Protein TonB (BT_2059), Bacteroides thetaiotaomicron

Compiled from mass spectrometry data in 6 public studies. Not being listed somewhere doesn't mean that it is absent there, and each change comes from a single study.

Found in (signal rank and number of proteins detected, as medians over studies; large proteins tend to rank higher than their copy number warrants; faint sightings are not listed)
* cultured cells; no. 220 of 1900 (4 studies, 99 to 830)
* cultured cells (Bacteroides thetaiotaomicron with Agathobacter rectalis); no. 360 of 2000 (1 study)

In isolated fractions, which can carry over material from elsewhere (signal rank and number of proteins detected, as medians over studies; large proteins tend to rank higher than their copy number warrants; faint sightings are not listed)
* cultured cells, membranes; no. 36 of 3200 (1 study)

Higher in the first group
* glucose-6-phosphate dehydrogenase (BT1221) deletion vs wild type, in outer membrane vesicles from cultures of Bacteroides thetaiotaomicron VPI-5482: 4.1x (n=5)

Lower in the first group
* BT1221 (G6PDH) deletion vs wild type, in whole cells of Bacteroides thetaiotaomicron VPI-5482: 2x (n=6)